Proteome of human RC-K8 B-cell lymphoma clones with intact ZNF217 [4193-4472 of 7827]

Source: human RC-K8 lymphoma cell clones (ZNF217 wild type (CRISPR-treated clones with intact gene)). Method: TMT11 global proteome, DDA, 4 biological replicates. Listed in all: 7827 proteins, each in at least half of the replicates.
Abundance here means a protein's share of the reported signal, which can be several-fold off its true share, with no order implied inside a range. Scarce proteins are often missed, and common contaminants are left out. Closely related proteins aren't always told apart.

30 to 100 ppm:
  Aladin (AAAS)
  tRNA-specific adenosine deaminase 2 (ADAT2)
  AF4/FMR2 family member 4 (AFF4)
  Arf-GAP domain and FG repeat-containing protein 2 (AGFG2)
  Delta-aminolevulinic acid dehydratase (ALAD)
  Chitobiosyldiphosphodolichol beta-mannosyltransferase (ALG1)
  Alpha-1,3/1,6-mannosyltransferase ALG2 (ALG2)
  Rabankyrin-5 (ANKFY1)
  Ankyrin repeat and IBR domain-containing protein 1 (ANKIB1)
  Ankyrin repeat domain-containing protein 11 (ANKRD11)
  Ankyrin repeat domain-containing protein 36B (ANKRD36B/ANKRD36)
  Aprataxin (APTX)
  Arfaptin-2 (ARFIP2)
  Armadillo repeat-containing protein 10 (ARMC10)
  Aryl hydrocarbon receptor nuclear translocator (ARNT)
  V-type proton ATPase 116 kDa subunit a 2 (ATP6V0A2)
  Late secretory pathway protein AVL9 homolog (AVL9)
  Beta-2-microglobulin (B2M)
  Branched-chain-amino-acid aminotransferase, mitochondrial (BCAT2)
  BET1 homolog (BET1)
  Bridge-like lipid transfer protein family member 2 (BLTP2)
  BMP-2-inducible protein kinase (BMP2K)
  Serine hydrolase BPHL (BPHL)
  non-specific serine/threonine protein kinase (BRAF)
  Protein BRICK1 (BRK1)
  Uncharacterized protein C15orf39 (C15orf39)
  Glycoprotein-N-acetylgalactosamine 3-beta-galactosyltransferase 1 (C1GALT1)
  Calpain-15 (CAPN15)
  E3 ubiquitin-protein ligase Hakai (CBLL1)
  Coiled-coil domain-containing protein 186 (CCDC186)
  Cell division cycle protein 20 homolog (CDC20)
  Cyclin-dependent kinase 17 (CDK17)
  Cyclin-dependent kinase inhibitor 1B (CDKN1B)
  Centromere protein Q (CENPQ)
  Centrosomal protein of 44 kDa (CEP44)
  CASP8 and FADD-like apoptosis regulator (CFLAR)
  Cyclic GMP-AMP synthase (CGAS)
  MICOS complex subunit MIC25 (CHCHD6)
  Calcineurin B homologous protein 1 (CHP1)
  Cyclin-dependent kinase 2-interacting protein (CINP)
  Putative lipid scramblase CLPTM1 (CLPTM1)
  Cytochrome c oxidase assembly protein COX19 (COX19)
  Centrosomal P4.1-associated protein (CPAP)
  Oxygen-dependent coproporphyrinogen-III oxidase, mitochondrial (CPOX)
  Casein kinase I isoform alpha (CSNK1A1/CSNK1A1L)
  Cathepsin S (CTSS)
  Cytoplasmic tRNA 2-thiolation protein 1 (CTU1)
  Uncharacterized protein CXorf38 (CXorf38)
  Cytochrome b5 type B (CYB5B)
  Dynactin subunit 6 (DCTN6)
  DCN1-like protein 5 (DCUN1D5)
  DENN domain-containing protein 10 (DENND10/DENND10P1)
  DENN domain-containing protein 4B (DENND4B)
  Diablo IAP-binding mitochondrial protein (DIABLO)
  DIS3-like exonuclease 1 (DIS3L)
  Distal membrane-arm assembly complex protein 2 (DMAC2)
  Mitochondrial import inner membrane translocase subunit TIM14 (DNAJC19)
  Docking protein 1 (DOK1)
  Protein Dr1 (DR1)
  Sister chromatid cohesion protein DCC1 (DSCC1)
  Dysbindin (DTNBP1)
  tRNA-uridine aminocarboxypropyltransferase 2 (DTWD2)
  Cytoplasmic dynein 1 intermediate chain 1 (DYNC1I1)
  Dynein light chain 1, cytoplasmic (DYNLL1)
  Protein ecdysoneless homolog (ECD)
  Elongator complex protein 6 (ELP6)
  ER membrane protein complex subunit 8 (EMC8)
  Ribosomal RNA small subunit methyltransferase NEP1 (EMG1)
  DNA excision repair protein ERCC-6 (ERCC6)
  Glutamate-rich protein 1 (ERICH1)
  Endoplasmic reticulum metallopeptidase 1 (ERMP1)
  Protein C-ets-1 (ETS1)
  Exosome complex component CSL4 (EXOSC1)
  Friend leukemia integration 1 transcription factor (FLI1)
  Protein farnesyltransferase subunit beta (FNTB)
  Forkhead box protein P4 (FOXP4)
  Ganglioside-induced differentiation-associated protein 2 (GDAP2)
  Gametogenetin-binding protein 2 (GGNBP2)
  Glutathione hydrolase 1 proenzyme (GGT1/GGT3P/GGT2P)
  GH3 domain-containing protein (GHDC)
  DNA replication complex GINS protein PSF1 (GINS1)
  Alpha-galactosidase A (GLA)
  Golgin subfamily A member 1 (GOLGA1)
  Golgi SNAP receptor complex member 2 (GOSR2)
  HAUS augmin-like complex subunit 4 (HAUS4)
  Signal peptide peptidase (HM13)
  Non-histone chromosomal protein HMG-14 (HMGN1)
  High mobility group nucleosome-binding domain-containing protein 4 (HMGN4)
  4-hydroxyphenylpyruvate dioxygenase-like protein (HPDL)
  Interferon-induced protein with tetratricopeptide repeats 5 (IFIT5)
  Interleukin-10 receptor subunit beta (IL10RB)
  Protein ILRUN (ILRUN)
  Inverted formin-2 (INF2)
  Inositol polyphosphate-4-phosphatase type I A (INPP4A)
  Integrator complex subunit 10 (INTS10)
  Integrator complex subunit 11 (INTS11)
  Integrator complex subunit 5 (INTS5)
  Inositol 1,4,5-trisphosphate-gated calcium channel ITPR3 (ITPR3)
  Influenza virus NS1A-binding protein (IVNS1ABP)
  Tyrosine-protein kinase JAK3 (JAK3)
  Calcium-activated potassium channel subunit alpha-1 (KCNMA1)
  Lysine-specific demethylase 6A (KDM6A)
  Protein KHNYN (KHNYN)
  Kinesin-like protein KIF20A (KIF20A)
  Kinesin heavy chain isoform 5C (KIF5C)
  Protein KTI12 homolog (KTI12)
  Kynurenine--oxoglutarate transaminase 1 (KYAT1)
  Kynureninase (KYNU)
  Lysosome-associated membrane glycoprotein 1 (LAMP1)
  Glutathione S-transferase LANCL1 (LANCL1)
  Linker for activation of T-cells family member 2 (LAT2)
  Protein lin-7 homolog C (LIN7C/LIN7A)
  Serine/threonine-protein kinase LMTK2 (LMTK2)
  Lon protease homolog 2, peroxisomal (LONP2)
  Leucine-rich repeat-containing protein 41 (LRRC41)
  Volume-regulated anion channel subunit LRRC8D (LRRC8D)
  MAP kinase-activating death domain protein (MADD)
  Dolichyl-diphosphooligosaccharide--protein glycosyltransferase subunit MAGT1 (MAGT1)
  Mitogen-activated protein kinase kinase kinase kinase 5 (MAP4K5)
  Mitogen-activated protein kinase 12 (MAPK12)
  MAP kinase-activated protein kinase 3 (MAPKAPK3)
  Mediator of RNA polymerase II transcription subunit 13-like (MED13L)
  Mediator of RNA polymerase II transcription subunit 16 (MED16)
  Mediator of RNA polymerase II transcription subunit 20 (MED20)
  Mediator of RNA polymerase II transcription subunit 22 (MED22)
  Mediator of RNA polymerase II transcription subunit 23 (MED23)
  Mediator of RNA polymerase II transcription subunit 29 (MED29)
  Mediator of RNA polymerase II transcription subunit 6 (MED6)
  Methyltransferase-like 26 (METTL26)
  Alpha-1,3-mannosyl-glycoprotein 2-beta-N-acetylglucosaminyltransferase (MGAT1)
  Alpha-1,6-mannosyl-glycoprotein 2-beta-N-acetylglucosaminyltransferase (MGAT2)
  MIF4G domain-containing protein (MIF4GD)
  Misshapen-like kinase 1 (MINK1)
  Protein Mis18-alpha (MIS18A)
  Myeloid leukemia factor 2 (MLF2)
  Methylthioribose-1-phosphate isomerase (MRI1)
  Maestro heat-like repeat-containing protein family member 1 (MROH1)
  Large ribosomal subunit protein mL48 (MRPL48)
  Small ribosomal subunit protein uS2m (MRPS2)
  Small ribosomal subunit protein mS26 (MRPS26)
  Mitochondrial fission process protein 1 (MTFP1)
  Mitochondrial fission regulator 1-like (MTFR1L)
  Myotubularin-related protein 10 (MTMR10)
  Mitochondrial ubiquitin ligase activator of NFKB 1 (MUL1)
  Glutamine-dependent NAD(+) synthetase (NADSYN1)
  Nuclear receptor coactivator 4 (NCOA4)
  Cytochrome c oxidase subunit NDUFA4 (NDUFA4)
  NADH dehydrogenase [ubiquinone] 1 beta subcomplex subunit 4 (NDUFB4)
  NADH dehydrogenase [ubiquinone] 1 subunit C2 (NDUFC2)
  Adaptin ear-binding coat-associated protein 2 (NECAP2)
  Enhancer of filamentation 1 (NEDD9)
  Serine/threonine-protein kinase Nek7 (NEK7)
  Neurofibromin (NF1)
  Deaminated glutathione amidase (NIT1)
  Uncharacterized protein NKAPD1 (NKAPD1)
  Protein NLRC5 (NLRC5)
  Neuroplastin (NPTN)
  Cytosolic Fe-S cluster assembly factor NUBP2 (NUBP2)
  Mitochondrial coenzyme A diphosphatase NUDT8 (NUDT8)
  Nucleoredoxin (NXN)
  Outer dense fiber protein 2 (ODF2)
  Origin recognition complex subunit 4 (ORC4)
  Oxysterol-binding protein-related protein 11 (OSBPL11)
  Deubiquitinase OTUD6B (OTUD6B)
  Serine/threonine-protein kinase PAK 4 (PAK4)
  Palladin (PALLD)
  Protein mono-ADP-ribosyltransferase PARP14 (PARP14)
  Pre-B-cell leukemia transcription factor-interacting protein 1 (PBXIP1)
  mRNA (2'-O-methyladenosine-N(6)-)-methyltransferase (PCIF1)
  PCNA-associated factor (PCLAF)
  [Pyruvate dehydrogenase (acetyl-transferring)] kinase isozyme 3, mitochondrial (PDK3)
  Phosphatidylinositol 4,5-bisphosphate 3-kinase catalytic subunit gamma isoform (PIK3CG)
  Phosphoinositide 3-kinase regulatory subunit 5 (PIK3R5)
  Phosphatidylinositol 5-phosphate 4-kinase type-2 gamma (PIP4K2C)
  E3 ubiquitin-protein ligase Praja-2 (PJA2)
  Pleckstrin homology domain-containing family F member 2 (PLEKHF2)
  Procollagen-lysine,2-oxoglutarate 5-dioxygenase 1 (PLOD1)
  DNA polymerase epsilon subunit 2 (POLE2)
  Phosphopantothenate--cysteine ligase (PPCS)
  Liprin-alpha-3 (PPFIA3)
  Protein phosphatase 1L (PPM1L)
  Protoporphyrinogen oxidase (PPOX)
  RelA-associated inhibitor (PPP1R13L)
  Protein phosphatase 1 regulatory inhibitor subunit 16B (PPP1R16B)
  Protein phosphatase 1 regulatory subunit 35 (PPP1R35)
  PRKR-interacting protein 1 (PRKRIP1)
  Pre-mRNA-splicing factor 38A (PRPF38A)
  Prostaglandin reductase 3 (PTGR3)
  Tyrosine-protein phosphatase non-receptor type 12 (PTPN12)
  Pituitary tumor-transforming gene 1 protein-interacting protein (PTTG1IP)
  Pseudouridine-5'-phosphatase (PUDP)
  Glutaminyl-peptide cyclotransferase-like protein (QPCTL)
  Glutamine and serine-rich protein 1 (QSER1)
  Ras-related protein Rab-3D (RAB3D)
  Rab-3A-interacting protein (RAB3IP)
  Rab-like protein 2B (RABL2B/RABL2A)
  Ral GTPase-activating protein subunit alpha-2 (RALGAPA2)
  Probable arginine--tRNA ligase, mitochondrial (RARS2)
  Ras GTPase-activating protein 1 (RASA1)
  RILP-like protein 2 (RILPL2)
  E3 ubiquitin-protein ligase RNF181 (RNF181)
  E3 ubiquitin-protein ligase RNF220 (RNF220)
  Putative RNA polymerase II subunit B1 CTD phosphatase RPAP2 (RPAP2)
  Ribonuclease P protein subunit p25-like protein (RPP25L)
  Small ribosomal subunit protein uS12 (RPS23)
  Ribosomal protein S6 kinase beta-2 (RPS6KB2)
  Ribonucleoside-diphosphate reductase subunit M2 B (RRM2B)
  Lysine-specific demethylase 9 (RSBN1)
  Probable ribosome biogenesis protein RLP24 (RSL24D1)
  RING1 and YY1-binding protein (RYBP)
  Protein-associating with the carboxyl-terminal domain of ezrin (SCYL3)
  Sentrin-specific protease 2 (SENP2)
  Shiftless antiviral inhibitor of ribosomal frameshifting protein (SHFL)
  Solute carrier family 12 member 9 (SLC12A9)
  Mitochondrial 2-oxoglutarate/malate carrier protein (SLC25A11)
  Choline transporter-like protein 1 (SLC44A1)
  Sphingomyelin phosphodiesterase 3 (SMPD3)
  Small nuclear ribonucleoprotein Sm D1 (SNRPD1)
  Sorting nexin-11 (SNX11)
  Sorting nexin-14 (SNX14)
  Sorting nexin-8 (SNX8)
  Nuclear body protein SP140-like protein (SP140L)
  Transcription factor Sp3 (SP3)
  Transcription factor Sp4 (SP4)
  Signal peptidase complex subunit 1 (SPCS1)
  Signal peptidase complex subunit 3 (SPCS3)
  Serine palmitoyltransferase 2 (SPTLC2)
  AMSH-like protease (STAMBPL1)
  StAR-related lipid transfer protein 7, mitochondrial (STARD7)
  Serine/threonine-protein kinase 11-interacting protein (STK11IP)
  Syntaxin-binding protein 5 (STXBP5)
  Surfeit locus protein 2 (SURF2)
  Transcriptional adapter 1 (TADA1)
  TAF6-like RNA polymerase II p300/CBP-associated factor-associated factor 65 kDa subunit 6L (TAF6L)
  RISC-loading complex subunit TARBP2 (TARBP2)
  Transmembrane and coiled-coil domains protein 1 (TMCC1)
  Transmembrane protein 131-like (TMEM131L)
  Transmembrane protein 263 (TMEM263)
  Tumor necrosis factor alpha-induced protein 3 (TNFAIP3)
  Trafficking protein particle complex subunit 3 (TRAPPC3)
  Trafficking protein particle complex subunit 6B (TRAPPC6B)
  Three-prime repair exonuclease 1 (TREX1)
  E3 ubiquitin-protein ligase TRIM11 (TRIM11)
  E3 ubiquitin-protein ligase TRIM4 (TRIM4)
  tRNA 2'-phosphotransferase 1 (TRPT1)
  Tetraspanin-33 (TSPAN33)
  Testis-specific Y-encoded-like protein 1 (TSPYL1)
  Thiosulfate:glutathione sulfurtransferase (TSTD1)
  Tubulin beta-3 chain (TUBB3)
  Gamma-tubulin complex component 4 (TUBGCP4)
  Ubiquitin-conjugating enzyme E2 Z (UBE2Z)
  Ubiquitin-like protein 5 (UBL5)
  Uridine-cytidine kinase 2 (UCK2)
  Uridine-cytidine kinase-like 1 (UCKL1)
  Protein unc-119 homolog B (UNC119B)
  Uridine phosphorylase 1 (UPP1)
  Ubiquitin carboxyl-terminal hydrolase 3 (USP3)
  Ubiquitin carboxyl-terminal hydrolase 42 (USP42)
  vitamin-K-epoxide reductase (warfarin-sensitive) (VKORC1L1)
  VPS35 endosomal protein-sorting factor-like (VPS35L)
  WASH complex subunit 3 (WASHC3)
  WD repeat-containing protein 13 (WDR13)
  WD repeat-containing protein 55 (WDR55)
  WD repeat domain phosphoinositide-interacting protein 2 (WIPI2)
  Y-box-binding protein 3 (YBX3)
  Transcriptional regulator Kaiso (ZBTB33)
  rRNA N(6)-adenosine-methyltransferase ZCCHC4 (ZCCHC4)
  Zinc finger CCHC domain-containing protein 7 (ZCCHC7)
  E3 ubiquitin-protein ligase ZFP91 (ZFP91)
  Zinc fingers and homeoboxes protein 2 (ZHX2)
  Zinc fingers and homeoboxes protein 3 (ZHX3)
  Zinc finger protein with KRAB and SCAN domains 1 (ZKSCAN1)
  Zinc finger matrin-type protein 3 (ZMAT3)
  Zinc finger protein 22 (ZNF22)
  Zinc finger protein 460 (ZNF460)
  Zinc finger protein 574 (ZNF574)
  Zinc finger protein 646 (ZNF646)
  Zinc finger protein 668 (ZNF668)
  Zinc finger protein 687 (ZNF687)
  ZZ-type zinc finger-containing protein 3 (ZZZ3)